CycB (G2/mitotic-specific cyclin-B) in Drosophila melanogaster

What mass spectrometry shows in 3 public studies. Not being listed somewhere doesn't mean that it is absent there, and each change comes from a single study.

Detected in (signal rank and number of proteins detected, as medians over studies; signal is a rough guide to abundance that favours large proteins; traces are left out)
preblastoderm embryo extract  #1200 of 2500 (1 study)
S2R+ cells  #2600 of 4200 (1 study)

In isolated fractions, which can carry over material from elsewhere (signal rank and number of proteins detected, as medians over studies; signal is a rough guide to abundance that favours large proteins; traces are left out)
embryo, nucleus  #600 of 3600 (1 study)